Oryza sativa Structural maintenance of chromosomes protein (OsJ_37035)

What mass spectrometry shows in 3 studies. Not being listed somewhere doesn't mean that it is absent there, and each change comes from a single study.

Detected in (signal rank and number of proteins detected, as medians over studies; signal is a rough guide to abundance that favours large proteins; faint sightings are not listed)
- cultured cells	rank 300 of 1900 (1 study)
- leaf	rank 3100 of 7700 (2 studies, 2900 to 3300)
- seed	rank 3800 of 6000 (1 study)

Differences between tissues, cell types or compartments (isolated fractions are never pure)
- Oryza sativa; seed vs leaf: 1.5x lower (n=3)